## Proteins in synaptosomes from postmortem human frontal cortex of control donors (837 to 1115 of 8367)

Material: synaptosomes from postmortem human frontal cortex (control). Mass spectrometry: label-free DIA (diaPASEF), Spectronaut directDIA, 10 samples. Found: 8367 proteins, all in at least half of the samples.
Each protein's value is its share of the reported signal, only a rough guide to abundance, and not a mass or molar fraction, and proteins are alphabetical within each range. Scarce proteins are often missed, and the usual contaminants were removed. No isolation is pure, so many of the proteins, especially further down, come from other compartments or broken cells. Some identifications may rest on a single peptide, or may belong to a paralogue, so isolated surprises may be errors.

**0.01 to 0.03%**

| symbol | protein id | known location |
| --- | --- | --- |
| ABI2 | Q9NYB9 | cytoplasm and nucleus |
| ABLIM1 | O14639 | cytoplasm and cytoskeleton |
| ABLIM2 | Q6H8Q1 | cytoplasm |
| ABR | Q12979 | cell projection and dendritic spine |
| ACAA1 | P09110 | peroxisome |
| ACADM | P11310 | mitochondrion |
| ACLY | P53396 | cytoplasm and cytosol |
| ACOT1 | Q86TX2 | cytoplasm and cytosol |
| ACTBL2 | Q562R1 | cytoplasm and cytoskeleton |
| ADH5 | P11766 | cytoplasm |
| AKR1A1 | P14550 | cytoplasm and cytosol |
| AKR1B15 | C9JRZ8 | mitochondrion and cytoplasm |
| AKR7A2 | O43488 | mitochondrion and Golgi |
| AKR7L | Q8NHP1 |  |
| ALDH1L1 | O75891 | cytoplasm and cytosol |
| ANKRD36/ANKRD36B | A6QL64 |  |
| AP1M1 | Q9BXS5 | Golgi and cytoplasmic vesicle |
| ARL3 | P36405 | Golgi and cytoplasm |
| ARL6IP1 | Q15041 | endomembrane system and endoplasmic reticulum |
| ARL6IP5 | O75915 | endoplasmic reticulum and cell membrane |
| ARPC5L | Q9BPX5 | cytoplasm and cytoskeleton |
| ATAD3A | Q9NVI7 | mitochondrion |
| ATCAY | Q86WG3 | cell projection and axon |
| ATIC | P31939 | cytoplasm and cytosol |
| ATP2A3 | Q93084 | nucleus and endoplasmic reticulum |
| ATP2B3 | Q16720 | cell membrane and presynaptic cell membrane |
| ATP5MC1/ATP5MC3/ATP5MC2 | P05496 | mitochondrion |
| ATP5MJ | P56378 | mitochondrion |
| ATP8A1 | Q9Y2Q0 | cytoplasmic vesicle and secretory vesicle |
| BDH1 | Q02338 | mitochondrion |
| BLVRB | P30043 | cytoplasm |
| CA4 | P22748 | cell membrane |
| CADPS | Q9ULU8 | synapse and cytoplasmic vesicle |
| CAMK1D | Q8IU85 | cytoplasm and nucleus |
| CAMSAP3 | Q9P1Y5 | cytoplasm and cytoskeleton |
| CAPN1 | P07384 | cytoplasm and cell membrane |
| CAPZA1 | P52907 | cytoplasm and cytoskeleton |
| CCDC124 | Q96CT7 | cytoplasm and cytoskeleton |
| CD200 | P41217 | cell membrane |
| CDK5 | Q00535 | cytoplasm and nucleus |
| CHMP3 | Q9Y3E7 | cytoplasm and cytosol |
| CLASP2 | O75122 | cytoplasm and cytoskeleton |
| CLIP2 | Q9UDT6 | cytoplasm and cytoskeleton |
| CNTN2 | Q02246 | cell membrane |
| CORO1C | Q9ULV4 | cell membrane and cell projection |
| CORO2B | Q9UQ03 | cytoplasm and cytoskeleton |
| CRAT | P43155 | endoplasmic reticulum and peroxisome |
| CSNK2A2 | P19784 | nucleus and cytoplasm |
| CTBP1 | Q13363 | cytoplasm and nucleus |
| CTNNB1 | P35222 | cytoplasm and nucleus |
| CTNND2 | Q9UQB3 | nucleus and cell junction |
| CTSB | P07858 | lysosome and melanosome |
| CYB5R1 | Q9UHQ9 | membrane |
| CYB5R3 | P00387 | endoplasmic reticulum and mitochondrion |
| CYRIB | Q9NUQ9 | membrane and mitochondrion |
| DARS1 | P14868 | cytoplasm and cytosol |
| DBN1 | Q16643 | cytoplasm and cell projection |
| DBNL | Q9UJU6 | cytoplasm and cytoskeleton |
| DCLK2 | Q8N568 | cytoplasm and cytoskeleton |
| DCTN3 | O75935 | cytoplasm and cytoskeleton |
| DCTN4 | Q9UJW0 | cytoplasm and cytoskeleton |
| DCXR | Q7Z4W1 | membrane |
| DDT | P30046 | cytoplasm |
| DIRAS2 | Q96HU8 | cell membrane |
| DLG2 | Q15700 | cell membrane and postsynaptic density |
| DMXL2 | Q8TDJ6 | cytoplasmic vesicle and secretory vesicle |
| DUT | P33316 | nucleus and mitochondrion |
| DYNLL1 | P63167 | cytoplasm and cytoskeleton |
| ECHS1 | P30084 | mitochondrion |
| EDF1 | O60869 | cytoplasm and nucleus |
| EFHD2 | Q96C19 | membrane raft |
| EIF5 | P55010 | cytoplasm |
| EPHX1 | P07099 | microsome membrane and endoplasmic reticulum |
| EPN1 | Q9Y6I3 | cytoplasm and cell membrane |
| ERC2 | O15083 | cytoplasm and synapse |
| ETFDH | Q16134 | mitochondrion |
| FAHD1 | Q6P587 | mitochondrion and cytoplasm |
| FAHD2A | Q96GK7 | mitochondrion |
| FARSA | Q9Y285 | cytoplasm |
| FASN | P49327 | cytoplasm and melanosome |
| FECH | P22830 | mitochondrion |
| FKBP3 | Q00688 | nucleus |
| FKBP4 | Q02790 | cytoplasm and cytosol |
| FXYD7 | P58549 | cell membrane |
| GABARAPL1 | Q9H0R8 | cytoplasmic vesicle and autophagosome |
| GARS1 | P41250 | cytoplasm and cell projection |
| GIT2 | Q14161 |  |
| GLIPR2 | Q9H4G4 | Golgi |
| GMFB | P60983 |  |
| GNAI3 | P08754 | cytoplasm and cell membrane |
| GNAL | P38405 | cell membrane |
| GNB5 | O14775 | membrane |
| GPD1L | Q8N335 | cytoplasm |
| GPR158 | Q5T848 | cell membrane and postsynaptic cell membrane |
| GPS1 | Q13098 | cytoplasm and nucleus |
| GPX1 | P07203 | cytoplasm and mitochondrion |
| GRB2 | P62993 | nucleus and cytoplasm |
| GSTK1 | Q9Y2Q3 | peroxisome |
| GSTM1 | P09488 | cytoplasm |
| HACD3 | Q9P035 | endoplasmic reticulum |
| HGS | O14964 | cytoplasm and early endosome membrane |
| HIBADH | P31937 | mitochondrion |
| HINT1 | P49773 | cytoplasm and nucleus |
| HINT3 | Q9NQE9 | cytoplasm and nucleus |
| HMGB1 | P09429 | nucleus and chromosome |
| HNRNPC | P07910 | nucleus |
| HNRNPDL | O14979 | nucleus and cytoplasm |
| HNRNPL | P14866 | nucleus and nucleoplasm |
| HP1BP3 | Q5SSJ5 | nucleus and chromosome |
| HSDL2 | Q6YN16 | peroxisome and mitochondrion |
| HYOU1 | Q9Y4L1 | endoplasmic reticulum |
| IGKC | P01834 | secreted and cell membrane |
| IGLC2/IGLC3 | P0DOY2 | secreted and cell membrane |
| ILF3 | Q12906 | nucleus and nucleolus |
| KCTD16 | Q68DU8 | presynaptic cell membrane and postsynaptic cell membrane |
| KIDINS220 | Q9ULH0 | membrane and late endosome |
| KIF21A | Q7Z4S6 | cytoplasm and cytoskeleton |
| KLC1 | Q07866 | cell projection and growth cone |
| KLC2 | Q9H0B6 | cytoplasm and cytoskeleton |
| LANCL2 | Q9NS86 | nucleus and cytoplasm |
| LARP1 | Q6PKG0 | cytoplasm and cytoplasmic granule |
| LETM1 | O95202 | mitochondrion |
| LGALS3 | P17931 | cytoplasm and nucleus |
| LONP1 | P36776 | mitochondrion |
| LRPPRC | P42704 | mitochondrion and nucleus |
| LRRC59 | Q96AG4 | microsome membrane and endoplasmic reticulum |
| LYRM4 | Q9HD34 | mitochondrion and nucleus |
| MACF1 | Q9UPN3 | cytoplasm and cytoskeleton |
| MACROD1 | Q9BQ69 | nucleus |
| MAG | P20916 | cell membrane and membrane raft |
| MAOA | P21397 | mitochondrion |
| MAP6D1 | Q9H9H5 | Golgi and cytoplasm |
| MAT2A | P31153 |  |
| MAT2B | Q9NZL9 |  |
| MBLAC2 | Q68D91 | endoplasmic reticulum and cell membrane |
| MBNL1 | Q9NR56 | nucleus and cytoplasm |
| MCCC2 | Q9HCC0 | mitochondrion |
| ME1 | P48163 | cytoplasm |
| ME2 | P23368 | mitochondrion |
| MLF2 | Q15773 | cytoplasm and nucleus |
| MPDU1 | O75352 | membrane |
| MPP1 | Q00013 | cell membrane and cell projection |
| MRAS | O14807 | cell membrane |
| MSN | P26038 | cell membrane and cytoplasm |
| MT-ATP6 | P00846 | mitochondrion |
| MT-ND3 | P03897 | mitochondrion |
| MT-ND4 | P03905 | mitochondrion |
| MT-ND6 | P03923 | mitochondrion |
| MTARC2 | Q969Z3 | mitochondrion and peroxisome |
| MTCH1 | Q9NZJ7 | mitochondrion |
| MUCL1 | Q96DR8 | secreted and membrane |
| MYL6B | P14649 |  |
| MYL9 | P24844 | cytoplasm and cytoskeleton |
| NAP1L4 | Q99733 | nucleus and cytoplasm |
| NARS1 | O43776 | cytoplasm |
| NCALD | P61601 |  |
| NCEH1 | Q6PIU2 | cell membrane and microsome |
| NCKAP1L | P55160 | cell membrane and cytoplasm |
| NDRG4 | Q9ULP0 | cytoplasm and cytosol |
| NDUFS8 | O00217 | mitochondrion |
| NHERF1 | O14745 | cytoplasm and apical cell membrane |
| NHERF2 | Q15599 | endomembrane system and nucleus |
| NIPSNAP3B | Q9BS92 |  |
| NIT1 | Q86X76 | mitochondrion and cytoplasm |
| NT5E | P21589 | cell membrane |
| NTRK2 | Q16620 | cell membrane and endosome membrane |
| NUDC | Q9Y266 | cytoplasm and cytoskeleton |
| NUDT11 | Q96G61 | cytoplasm |
| NUDT3 | O95989 | cytoplasm and nucleus |
| NUMBL | Q9Y6R0 | cytoplasm |
| OAT | P04181 | mitochondrion |
| OCIAD1 | Q9NX40 | endosome |
| OTUB1 | Q96FW1 | cytoplasm |
| P2RY1 | P47900 | cell membrane |
| PA2G4 | Q9UQ80 | cytoplasm and nucleus |
| PABPC1 | P11940 | cytoplasm and stress granule |
| PAICS | P22234 |  |
| PALS2 | Q9NZW5 | membrane |
| PCCA | P05165 | mitochondrion |
| PDAP1 | Q13442 |  |
| PDCD6IP | Q8WUM4 | cytoplasm and cytosol |
| PGRMC1 | O00264 | microsome membrane and smooth endoplasmic reticulum membrane |
| PHACTR1 | Q9C0D0 | cytoplasm and synapse |
| PIP4K2C | Q8TBX8 | endoplasmic reticulum and cytoplasm |
| PLD3 | Q8IV08 | endoplasmic reticulum and lysosome |
| PLPP3 | O14495 | cell membrane and basolateral cell membrane |
| PLXNA1 | Q9UIW2 | cell membrane |
| POTEJ | P0CG39 |  |
| PPIF | P30405 | mitochondrion |
| PRKRA | O75569 | cytoplasm and perinuclear region |
| PRPS1 | P60891 |  |
| PSMA4 | P25789 | cytoplasm and nucleus |
| PSMA7 | O14818 | cytoplasm and nucleus |
| PSMC6 | P62333 | cytoplasm and nucleus |
| PTPA | Q15257 | cytoplasm and nucleus |
| PYGM | P11217 |  |
| RAB35 | Q15286 | cell membrane and membrane |
| RAP1GDS1 | P52306 | cytoplasm and cytosol |
| RAPGEF2 | Q9Y4G8 | cytoplasm and perinuclear region |
| RDH11 | Q8TC12 | endoplasmic reticulum |
| RIDA | P52758 | cytoplasm and nucleus |
| RIMS1 | Q86UR5 | cell membrane and synapse |
| RNH1 | P13489 | cytoplasm and nucleus |
| ROGDI | Q9GZN7 | nucleus and presynapse |
| RPL17 | P18621 | cytoplasm |
| RPL24 | P83731 | cytoplasm |
| RPL28 | P46779 | cytoplasm |
| RPL3 | P39023 | nucleus and nucleolus |
| RPL32 | P62910 | cytoplasm |
| RPL36 | Q9Y3U8 | cytoplasm and cytosol |
| RPL36AL | Q969Q0 | cytoplasm |
| RPL37A | P61513 | cytoplasm |
| RPL4 | P36578 | cytoplasm |
| RPL5 | P46777 | cytoplasm and nucleus |
| RPLP0 | P05388 | nucleus and cytoplasm |
| RPN1 | P04843 | endoplasmic reticulum and melanosome |
| RPS10 | P46783 | cytoplasm and nucleus |
| RPS15A | P62244 | cytoplasm and nucleus |
| RPS16 | P62249 | cytoplasm and nucleus |
| RPS17 | P08708 | cytoplasm and nucleus |
| RPS2 | P15880 | cytoplasm and nucleus |
| RPS23 | P62266 | cytoplasm and cytosol |
| RPS26 | P62854 | cytoplasm and cytosol |
| RPS27 | P42677 | cytoplasm and nucleus |
| RPSA | P08865 | cell membrane and cytoplasm |
| RUFY2 | Q8WXA3 | nucleus |
| S100A13 | Q99584 | cytoplasm and secreted |
| S100B | P04271 | cytoplasm and nucleus |
| SCP2 | P22307 | peroxisome and cytoplasm |
| SELENBP1 | Q13228 | nucleus and cytoplasm |
| SERBP1 | Q8NC51 | cytoplasm and nucleus |
| SFXN5 | Q8TD22 | mitochondrion |
| SH3BGRL | O75368 | cytoplasm and cytosol |
| SH3BGRL3 | Q9H299 | cytoplasm and cytosol |
| SHFL | Q9NUL5 | cytoplasm and nucleus |
| SIRT5 | Q9NXA8 | mitochondrion and cytoplasm |
| SLC12A4 | Q9UP95 | cell membrane |
| SLC14A1 | Q13336 | cell membrane and basolateral cell membrane |
| SLC1A4 | P43007 | membrane and melanosome |
| SLC24A2 | Q9UI40 | cell membrane |
| SLC25A1 | P53007 | mitochondrion |
| SLC30A3 | Q99726 | cytoplasmic vesicle and secretory vesicle |
| SLC4A3 | P48751 | cell membrane |
| SLC4A4 | Q9Y6R1 | basolateral cell membrane and cell membrane |
| SLK | Q9H2G2 | cytoplasm |
| SMIM20 | Q8N5G0 | mitochondrion and secreted |
| SNRPD2 | P62316 | cytoplasm and cytosol |
| SNTA1 | Q13424 | cell membrane and sarcolemma |
| SNX1 | Q13596 | endosome membrane and Golgi |
| SOD1 | P00441 | cytoplasm and nucleus |
| SORBS1 | Q9BX66 | cell junction and adherens junction |
| SOX10 | P56693 | cytoplasm and nucleus |
| SPTBN2 | O15020 | cytoplasm and cytoskeleton |
| SRI | P30626 | cytoplasm and sarcoplasmic reticulum membrane |
| SRSF2 | Q01130 | nucleus and nucleoplasm |
| STK39 | Q9UEW8 | cytoplasm and nucleus |
| STUB1 | Q9UNE7 | cytoplasm and nucleus |
| STX12 | Q86Y82 | endosome membrane and Golgi |
| SVIP | Q8NHG7 | membrane and smooth endoplasmic reticulum membrane |
| SYNPR | Q8TBG9 | cytoplasmic vesicle and secretory vesicle |
| TLN2 | Q9Y4G6 | cytoplasm and cell junction |
| TMEM109 | Q9BVC6 | nucleus and endoplasmic reticulum |
| TMEM30A | Q9NV96 | membrane and cell membrane |
| TOLLIP | Q9H0E2 | cytoplasm and endosome |
| TP53BP1 | Q12888 | nucleus and chromosome |
| TPP1 | O14773 | lysosome and melanosome |
| TRAP1 | Q12931 | mitochondrion |
| TUBB2B | Q9BVA1 | cytoplasm and cytoskeleton |
| TXNRD2 | Q9NNW7 | mitochondrion |
| UBE2D3 | P61077 | cell membrane and endosome membrane |
| UBE2E1 | P51965 | nucleus |
| UBE2L3 | P68036 | nucleus and cytoplasm |
| UGP2 | Q16851 | cytoplasm |
| VBP1 | P61758 | cytoplasm and nucleus |
| VPS26A | O75436 | cytoplasm and endosome membrane |
| VPS26B | Q4G0F5 | cytoplasm and membrane |
| WBP2 | Q969T9 | cytoplasm and nucleus |
| WDR7 | Q9Y4E6 |  |
| WIPF2 | Q8TF74 | cytoplasm and cytoskeleton |